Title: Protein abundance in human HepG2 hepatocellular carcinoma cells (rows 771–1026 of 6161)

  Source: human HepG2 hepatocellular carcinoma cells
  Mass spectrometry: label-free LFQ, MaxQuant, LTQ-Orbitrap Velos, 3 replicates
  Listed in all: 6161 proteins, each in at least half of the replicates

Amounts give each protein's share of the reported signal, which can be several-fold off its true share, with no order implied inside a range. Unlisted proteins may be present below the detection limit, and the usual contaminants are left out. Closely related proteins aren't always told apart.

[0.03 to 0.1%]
AASS; ATP6V1A; BPNT1; CNPY2; COPS2; PDCD6IP; RPL31; TFRC.

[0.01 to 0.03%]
ABHD14B; ACACA; ACADM; ADI1; ADK; ADSL; AGL; AGT; ALG1; API5; APOE; ARF4; ARHGAP18; ARSB; ASS1.
ATOX1; ATP2B1; ATP6V0D1; ATP6V1B2; ATP6V1C1; B2M; BANF1; BCAM; BCAP31; BLVRA; BRIX1; CAPNS1; CBR1; CCAR2; CDC37.
CEBPZ; CMBL; CMPK1; CNN3; COPS4; COX4I1; CPNE1; CPT1A; CPVL; CRKL; CTH; CTTN; CYCS; DAP3; DCTN2.
DDAH1; DDX19A; DDX31; DDX42; DHX30; DNAJB1; DNPEP; EEA1; EHHADH; EIF2AK2; EIF2S2; EIF2S3/EIF2S3B; EIF3F; EIF3G; EIF4H.
ENO2; EPB41L2; ERH; FABP5; FARSA; FASTKD5; FDPS; FKBP1A; FKBP5; FLOT1; FTSJ3; FUCA2; GAA; GAR1; GBE1.
GDI1; GEMIN5; GNL1; GNPDA1; GRHPR; GSN; GSTA1/GSTA2; GSTT1; HAGH; HLA-A; HMGB2; HMOX2; HNRNPH3; HSD17B11; IGF2BP2.
IKBIP; IPO4; IPO9; JMJD6; KPNA2; LAMA5; LAMP2; LARP1; LRBA; LSM4; LYAR; MAGOH; MAOA; MAPRE2; MAT2A.
MC1R; MCCC2; MESD; MMS19; MOV10; MRPS5; MYG1; MYO1B; NAA10; NACA; NAP1L1; NASP; NCBP1; NDUFA13; NDUFA4.
NDUFS8; NGDN; NIFK; NNT; NOL11; NOP9; NPLOC4; NSFL1C; NT5C2; NUDCD1; NUP133; NUP155; NUP210; NUP62; NUP98.
PABPN1; PAFAH1B2; PAK2; PCYT2; PDHA1; PDLIM1; PDS5B; PEG10; PEPD; PFDN5; PFKL; PLOD2; PLRG1; PLS3; PNN.
POFUT1; PPM1G; PPT1; PRCP; PRDM10; PRKAR1A; PRKAR2A; PRPF40A; PRPF6; PRXL2A; PSMB2; PSMC1; PSMC3; PSMD8; PSME3.
PSME4; PSPC1; PTCD3; PTPA; PYCR1; QNG1; RAB14; RAB6A; RAD50; RANGAP1; RBM8A; RNPEP; RPF2; RPL13; RPL14.
RPL17; RPL22; RPL24; RPL26; RPL38; RPL7L1; RPS24; RPS27L/RPS27; SACM1L; SAFB; SAMM50; SARDH; SCFD1; SEC13; SEC23A.
SEC23IP; SEL1L; SELENBP1; SEPTIN7; SFN; SFXN1; SKP1; SLC1A5; SLC25A11; SLC25A4; SMC1A; SMCHD1; SNRPD2; SNRPD3; SNTB1.
SNU13; SNX2; SNX9; SPCS1; SPCS2; SQOR; SRM; SRPRB; SSR4; STARD10; STAT1; STAU1; SUCLA2; SUPT6H; TECR.
TFAM; TGM2; THRAP3; TM9SF3; TMED2; TMED5; TPD52L2; TRIM25; TTLL12; TUBB2A; UBA6; UMPS; UPF1; UQCRFS1/UQCRFS1P1; USP9X.
UTP20; VDAC3; VTA1; WDR18; WDR3; XRN2; YWHAG; ZCCHC3.